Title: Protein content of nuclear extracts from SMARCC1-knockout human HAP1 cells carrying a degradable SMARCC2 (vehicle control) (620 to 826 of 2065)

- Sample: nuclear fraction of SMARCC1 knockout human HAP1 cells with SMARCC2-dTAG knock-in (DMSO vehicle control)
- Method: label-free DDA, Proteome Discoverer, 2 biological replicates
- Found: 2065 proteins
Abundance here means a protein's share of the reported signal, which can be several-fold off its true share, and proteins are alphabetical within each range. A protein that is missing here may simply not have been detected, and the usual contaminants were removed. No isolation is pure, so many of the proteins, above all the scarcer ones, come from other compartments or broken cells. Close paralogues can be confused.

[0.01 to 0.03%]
- ACTL6A – Actin-like protein 6A: annotated in: nucleus
- ADNP – Activity-dependent neuroprotector homeobox protein: annotated in: nucleus and chromosome
- AFG3L2 – Mitochondrial inner membrane m-AAA protease component AFG3L2: annotated in: mitochondrion
- AKAP17A – A-kinase anchor protein 17A: annotated in: nucleus
- ANLN – Anillin: annotated in: nucleus and cytoplasm
- AP2B1 – AP-2 complex subunit beta: annotated in: cell membrane and membrane
- APTX – Aprataxin: annotated in: nucleus and nucleoplasm
- ARGLU1 – Arginine and glutamate-rich protein 1: annotated in: nucleus and chromosome
- ARPC1A – Actin-related protein 2/3 complex subunit 1A: annotated in: cytoplasm and cytoskeleton
- ARPC1B – Actin-related protein 2/3 complex subunit 1B: annotated in: cytoplasm and cytoskeleton
- ASPH – Aspartyl/asparaginyl beta-hydroxylase: annotated in: endoplasmic reticulum and sarcoplasmic reticulum membrane
- ATP5ME – ATP synthase F(0) complex subunit e, mitochondrial: annotated in: mitochondrion
- BAG2 – BAG family molecular chaperone regulator 2
- BLM – RecQ-like DNA helicase BLM: annotated in: nucleus
- BPTF – Nucleosome-remodeling factor subunit BPTF: annotated in: cytoplasm and nucleus
- BSG – Basigin: annotated in: melanosome and cell membrane
- CAPZA2 – F-actin-capping protein subunit alpha-2
- CCT2 – T-complex protein 1 subunit beta: annotated in: cytoplasm
- CCT4 – T-complex protein 1 subunit delta: annotated in: cytoplasm and melanosome
- CCT7 – T-complex protein 1 subunit eta: annotated in: cytoplasm
- CCT8 – T-complex protein 1 subunit theta: annotated in: cytoplasm and cytoskeleton
- CD2BP2 – CD2 antigen cytoplasmic tail-binding protein 2: annotated in: cytoplasm and nucleus
- CELF1 – CUGBP Elav-like family member 1: annotated in: nucleus and cytoplasm
- CHD1 – Chromodomain-helicase-DNA-binding protein 1: annotated in: nucleus and cytoplasm
- CHD4 – Chromodomain-helicase-DNA-binding protein 4: annotated in: nucleus and cytoplasm
- CKAP2 – Cytoskeleton-associated protein 2: annotated in: cytoplasm and cytoskeleton
- CKS1B – Cyclin-dependent kinases regulatory subunit 1
- CLASP2 – CLIP-associating protein 2: annotated in: cytoplasm and cytoskeleton
- CLIP1 – CAP-Gly domain-containing linker protein 1: annotated in: cytoplasm and cytoskeleton
- CLPX – ATP-dependent clpX-like chaperone, mitochondrial: annotated in: mitochondrion
- CLTA – Clathrin light chain A: annotated in: cytoplasmic vesicle membrane and membrane
- CMAS – N-acylneuraminate cytidylyltransferase: annotated in: nucleus
- CNN3 – Calponin-3
- CNP – 2',3'-cyclic-nucleotide 3'-phosphodiesterase: annotated in: membrane and melanosome
- COA3 – Cytochrome c oxidase assembly factor 3 homolog, mitochondrial: annotated in: mitochondrion
- COIL – Coilin: annotated in: nucleus and cajal body
- COX5B – Cytochrome c oxidase subunit 5B, mitochondrial: annotated in: mitochondrion
- CPSF6 – Cleavage and polyadenylation specificity factor subunit 6: annotated in: nucleus and nucleoplasm
- CREBBP – CREB-binding protein: annotated in: cytoplasm and nucleus
- CRNKL1 – Crooked neck-like protein 1: annotated in: nucleus
- CSNK2B – Casein kinase II subunit beta: annotated in: nucleus
- CSRP2 – Cysteine and glycine-rich protein 2: annotated in: nucleus
- CTCF – Transcriptional repressor CTCF: annotated in: nucleus and nucleoplasm
- CTNNA1 – Catenin alpha-1: annotated in: cytoplasm and cytoskeleton
- CTNND1 – Catenin delta-1: annotated in: cell junction and adherens junction
- CWC22 – Pre-mRNA-splicing factor CWC22 homolog: annotated in: nucleus
- DDB1 – DNA damage-binding protein 1: annotated in: cytoplasm and nucleus
- DDOST – Dolichyl-diphosphooligosaccharide--protein glycosyltransferase 48 kDa subunit: annotated in: endoplasmic reticulum
- DDX10 – Probable ATP-dependent RNA helicase DDX10: annotated in: cytoplasm and nucleus
- DDX39A – ATP-dependent RNA helicase DDX39A: annotated in: nucleus and cytoplasm
- DDX6 – Probable ATP-dependent RNA helicase DDX6: annotated in: cytoplasm and p-body
- DHX33 – ATP-dependent RNA helicase DHX33: annotated in: nucleus and nucleolus
- DHX38 – Pre-mRNA-splicing factor ATP-dependent RNA helicase PRP16: annotated in: nucleus
- DIMT1 – Dimethyladenosine transferase: annotated in: nucleus and nucleoplasm
- DNAJC8 – DnaJ homolog subfamily C member 8: annotated in: nucleus
- DNM2 – Dynamin-2: annotated in: cytoplasm and cytoskeleton
- DPPA4 – Developmental pluripotency-associated protein 4: annotated in: nucleus
- DST – Dystonin: annotated in: cytoplasm and cytoskeleton
- DYNC1I2 – Cytoplasmic dynein 1 intermediate chain 2: annotated in: cytoplasm and cytoskeleton
- DYNC1LI1 – Cytoplasmic dynein 1 light intermediate chain 1: annotated in: cytoplasm and chromosome
- EFHD2 – EF-hand domain-containing protein D2: annotated in: membrane raft
- EIF3L – Eukaryotic translation initiation factor 3 subunit L: annotated in: cytoplasm
- EIF5A – Eukaryotic translation initiation factor 5A-1: annotated in: cytoplasm and nucleus
- EIF6 – Eukaryotic translation initiation factor 6: annotated in: cytoplasm and nucleus
- ELOB – Elongin-B: annotated in: nucleus
- ENAH – Protein enabled homolog: annotated in: cytoplasm and cytoskeleton
- EPB41L2 – Band 4.1-like protein 2: annotated in: cytoplasm and cytoskeleton
- EXOSC2 – Exosome complex component RRP4: annotated in: cytoplasm and nucleus
- EXOSC4 – Exosome complex component RRP41: annotated in: cytoplasm and nucleus
- EXOSC6 – Exosome complex component MTR3: annotated in: cytoplasm and nucleus
- EXOSC7 – Exosome complex component RRP42: annotated in: nucleus and nucleolus
- FANCI – Fanconi anemia group I protein: annotated in: nucleus and cytoplasm
- FARSB – Phenylalanine--tRNA ligase beta subunit: annotated in: cytoplasm
- FNBP4 – Formin-binding protein 4
- FOXK1 – Forkhead box protein K1: annotated in: nucleus and cytoplasm
- G3BP2 – Ras GTPase-activating protein-binding protein 2: annotated in: cytoplasm and stress granule
- GAPDH – Glyceraldehyde-3-phosphate dehydrogenase: annotated in: cytoplasm and cytosol
- GNAS – Guanine nucleotide-binding protein G(s) subunit alpha isoforms XLas: annotated in: cell membrane and apical cell membrane
- GTF3C2 – General transcription factor 3C polypeptide 2: annotated in: nucleus
- GTF3C3 – General transcription factor 3C polypeptide 3: annotated in: nucleus
- GTF3C4 – General transcription factor 3C polypeptide 4: annotated in: nucleus
- HACD3 – Very-long-chain (3R)-3-hydroxyacyl-CoA dehydratase 3: annotated in: endoplasmic reticulum
- HDAC2 – Histone deacetylase 2: annotated in: nucleus and cytoplasm
- HDGFL3 – Hepatoma-derived growth factor-related protein 3: annotated in: nucleus
- HELLS – Lymphoid-specific helicase: annotated in: nucleus
- HIP1 – Huntingtin-interacting protein 1: annotated in: cytoplasm and nucleus
- IGF2BP3 – Insulin-like growth factor 2 mRNA-binding protein 3: annotated in: nucleus and cytoplasm
- INTS1 – Integrator complex subunit 1: annotated in: nucleus
- INTS3 – Integrator complex subunit 3: annotated in: nucleus and cytoplasm
- INTS4 – Integrator complex subunit 4: annotated in: nucleus and cytoplasm
- KDM2A – Lysine-specific demethylase 2A: annotated in: nucleus and nucleoplasm
- KIF14 – Kinesin-like protein KIF14: annotated in: nucleus and cytoplasm
- KPNA4 – Importin subunit alpha-3: annotated in: cytoplasm and nucleus
- KRI1 – Protein KRI1 homolog
- LENG8 – Leukocyte receptor cluster member 8
- LEO1 – RNA polymerase-associated protein LEO1: annotated in: nucleus
- LONP1 – Lon protease homolog, mitochondrial: annotated in: mitochondrion
- LSM3 – U6 snRNA-associated Sm-like protein LSm3: annotated in: nucleus
- LSM4 – U6 snRNA-associated Sm-like protein LSm4: annotated in: nucleus
- LSM8 – U6 snRNA-associated Sm-like protein LSm8: annotated in: nucleus
- MAD1L1 – Mitotic spindle assembly checkpoint protein MAD1: annotated in: nucleus and chromosome
- MAD2L1 – Mitotic spindle assembly checkpoint protein MAD2A: annotated in: nucleus and chromosome
- MAK16 – Protein MAK16 homolog: annotated in: nucleus and nucleolus
- MANF – Mesencephalic astrocyte-derived neurotrophic factor: annotated in: secreted and endoplasmic reticulum
- MAP1B – Microtubule-associated protein 1B: annotated in: cytoplasm and cytoskeleton
- MAP2 – Microtubule-associated protein 2: annotated in: cytoplasm and cytoskeleton
- MARK2 – Serine/threonine-protein kinase MARK2: annotated in: cell membrane and cytoplasm
- MFAP1 – Microfibrillar-associated protein 1: annotated in: nucleus
- MPG – DNA-3-methyladenine glycosylase: annotated in: cytoplasm and mitochondrion
- MRE11 – Double-strand break repair protein MRE11: annotated in: nucleus and chromosome
- MRPS22 – Small ribosomal subunit protein mS22: annotated in: mitochondrion
- MRPS27 – Small ribosomal subunit protein mS27: annotated in: cytoplasm and mitochondrion
- MTA2 – Metastasis-associated protein MTA2: annotated in: nucleus
- MTHFD2 – Bifunctional methylenetetrahydrofolate dehydrogenase/cyclohydrolase, mitochondrial: annotated in: mitochondrion
- MTPAP – Poly(A) RNA polymerase, mitochondrial: annotated in: cytoplasm and mitochondrion
- MYO1C – Unconventional myosin-Ic: annotated in: cytoplasm and nucleus
- MYO5A – Unconventional myosin-Va
- NABP2 – SOSS complex subunit B1: annotated in: nucleus
- NBN – Nibrin: annotated in: nucleus and chromosome
- NOL8 – Nucleolar protein 8: annotated in: nucleus and nucleolus
- NUSAP1 – Nucleolar and spindle-associated protein 1: annotated in: cytoplasm and nucleus
- NXF1 – Nuclear RNA export factor 1: annotated in: nucleus and nucleoplasm
- OGDH – 2-oxoglutarate dehydrogenase complex component E1: annotated in: mitochondrion and nucleus
- PAWR – PRKC apoptosis WT1 regulator protein: annotated in: cytoplasm and nucleus
- PCID2 – PCI domain-containing protein 2: annotated in: cytoplasm and nucleus
- PDK3 – [Pyruvate dehydrogenase (acetyl-transferring)] kinase isozyme 3, mitochondrial: annotated in: mitochondrion
- PGRMC1 – Membrane-associated progesterone receptor component 1: annotated in: microsome membrane and smooth endoplasmic reticulum membrane
- PHF3 – PHD finger protein 3
- PLEKHA5 – Pleckstrin homology domain-containing family A member 5: annotated in: cytoplasm
- POLR1B – DNA-directed RNA polymerase I subunit RPA2: annotated in: nucleus and nucleolus
- POLR1C – DNA-directed RNA polymerases I and III subunit RPAC1: annotated in: nucleus and nucleolus
- POLR2E – DNA-directed RNA polymerases I, II, and III subunit RPABC1: annotated in: nucleus and nucleolus
- POLR2H – DNA-directed RNA polymerases I, II, and III subunit RPABC3: annotated in: nucleus and nucleolus
- PPIA – Peptidyl-prolyl cis-trans isomerase A: annotated in: cytoplasm and secreted
- PPIG – Peptidyl-prolyl cis-trans isomerase G: annotated in: nucleus
- PPIH – Peptidyl-prolyl cis-trans isomerase H: annotated in: nucleus and cytoplasm
- PPP1R9B – Neurabin-2: annotated in: cytoplasm and cytoskeleton
- PRDX1 – Peroxiredoxin-1: annotated in: cytoplasm and melanosome
- PRKAR2A – cAMP-dependent protein kinase type II-alpha regulatory subunit: annotated in: cytoplasm and cell membrane
- PRMT1 – Protein arginine N-methyltransferase 1: annotated in: nucleus and nucleoplasm
- PUM3 – Pumilio homolog 3: annotated in: nucleus and nucleolus
- QKI – KH domain-containing RNA-binding protein QKI: annotated in: nucleus and cytoplasm
- RAB11A – Ras-related protein Rab-11A: annotated in: cell membrane and endosome membrane
- RAB14 – Ras-related protein Rab-14: annotated in: recycling endosome and early endosome membrane
- RAVER1 – Ribonucleoprotein PTB-binding 1: annotated in: nucleus and cytoplasm
- RBM27 – RNA-binding protein 27: annotated in: cytoplasm and nucleus
- RBM33 – RNA-binding protein 33: annotated in: nucleus and cytoplasm
- RBM34 – RNA-binding protein 34: annotated in: nucleus and nucleolus
- RBMX2 – RNA-binding motif protein, X-linked 2: annotated in: nucleus
- RECQL – ATP-dependent DNA helicase Q1: annotated in: nucleus
- RHOA – Transforming protein RhoA: annotated in: cell membrane and cytoplasm
- RPA1 – Replication protein A 70 kDa DNA-binding subunit: annotated in: nucleus and pml body
- RPA2 – Replication protein A 32 kDa subunit: annotated in: nucleus and pml body
- RPL10 – Large ribosomal subunit protein uL16: annotated in: cytoplasm
- RPL35 – Large ribosomal subunit protein uL29: annotated in: cytoplasm
- RPL36A – Large ribosomal subunit protein eL42: annotated in: cytoplasm
- RPL37A – Large ribosomal subunit protein eL43: annotated in: cytoplasm
- RPS10 – Small ribosomal subunit protein eS10: annotated in: cytoplasm and nucleus
- RPS12 – Small ribosomal subunit protein eS12: annotated in: cytoplasm and nucleus
- RPS23 – Small ribosomal subunit protein uS12: annotated in: cytoplasm and cytosol
- RRP12 – RRP12-like protein: annotated in: nucleus and nucleolus
- SAMD1 – Sterile alpha motif domain-containing protein 1: annotated in: nucleus and chromosome
- SAP30BP – SAP30-binding protein: annotated in: nucleus
- SART3 – Spliceosome associated factor 3, U4/U6 recycling protein: annotated in: nucleus and nucleoplasm
- SCAF1 – Splicing factor, arginine/serine-rich 19: annotated in: nucleus
- SCAF4 – SR-related and CTD-associated factor 4: annotated in: nucleus
- SCML2 – Sex comb on midleg-like protein 2: annotated in: nucleus
- SCRIB – Protein scribble homolog: annotated in: cell membrane and cell junction
- SEPTIN11 – Septin-11: annotated in: cytoplasm and cytoskeleton
- SF3B5 – Splicing factor 3B subunit 5: annotated in: nucleus
- SFSWAP – Splicing factor, suppressor of white-apricot homolog: annotated in: nucleus
- SFXN1 – Sideroflexin-1: annotated in: mitochondrion
- SLC25A6 – ADP/ATP translocase 3: annotated in: mitochondrion and membrane
- SMARCE1 – SWI/SNF-related matrix-associated actin-dependent regulator of chromatin subfamily E member 1: annotated in: nucleus
- SMNDC1 – Survival of motor neuron-related-splicing factor 30: annotated in: nucleus and cajal body
- TCP1 – T-complex protein 1 subunit alpha: annotated in: cytoplasm and cytosol
- TECR – Very-long-chain enoyl-CoA reductase: annotated in: endoplasmic reticulum
- TFIP11 – Tuftelin-interacting protein 11: annotated in: cytoplasm and nucleus
- THOC3 – THO complex subunit 3: annotated in: nucleus
- TIMM13 – Mitochondrial import inner membrane translocase subunit Tim13: annotated in: mitochondrion
- TJP2 – Tight junction protein 2: annotated in: cell junction and adherens junction
- TMA16 – Translation machinery-associated protein 16: annotated in: nucleus
- TMA7 – Translation machinery-associated protein 7
- TMOD3 – Tropomodulin-3: annotated in: cytoplasm and cytoskeleton
- TOMM40 – Mitochondrial import receptor subunit TOM40 homolog: annotated in: mitochondrion
- TOMM70 – Mitochondrial import receptor subunit TOM70: annotated in: mitochondrion
- TP53 – Cellular tumor antigen p53: annotated in: cytoplasm and nucleus
- TRIR – Telomerase RNA component interacting RNase
- TRRAP – Transformation/transcription domain-associated protein: annotated in: nucleus
- TUBA1A – Tubulin alpha-1A chain: annotated in: cytoplasm and cytoskeleton
- TUBA1C – Tubulin alpha-1C chain: annotated in: cytoplasm and cytoskeleton
- TUBA4A – Tubulin alpha-4A chain: annotated in: cytoplasm and cytoskeleton
- UACA – Uveal autoantigen with coiled-coil domains and ankyrin repeats: annotated in: nucleus and cytoplasm
- UQCRB – Cytochrome b-c1 complex subunit 7: annotated in: mitochondrion
- UTP18 – U3 small nucleolar RNA-associated protein 18 homolog: annotated in: nucleus and nucleolus
- VAPA – Vesicle-associated membrane protein-associated protein A: annotated in: endoplasmic reticulum and cell membrane
- VDAC3 – Non-selective voltage-gated ion channel VDAC3: annotated in: mitochondrion and membrane
- VIM – Vimentin: annotated in: cytoplasm and cytoskeleton
- WDR3 – WD repeat-containing protein 3: annotated in: nucleus and nucleolus
- WDR36 – WD repeat-containing protein 36: annotated in: nucleus and nucleolus
- XAB2 – Pre-mRNA-splicing factor SYF1: annotated in: nucleus
- XPC – DNA repair protein complementing XP-C cells: annotated in: nucleus and chromosome
- XPO1 – Exportin-1: annotated in: cytoplasm and nucleus
- YWHAG – 14-3-3 protein gamma: annotated in: cytoplasm and cytosol
- YWHAQ – 14-3-3 protein theta: annotated in: cytoplasm
- ZFC3H1 – Zinc finger C3H1 domain-containing protein: annotated in: nucleus
- ZMYM3 – Zinc finger MYM-type protein 3: annotated in: nucleus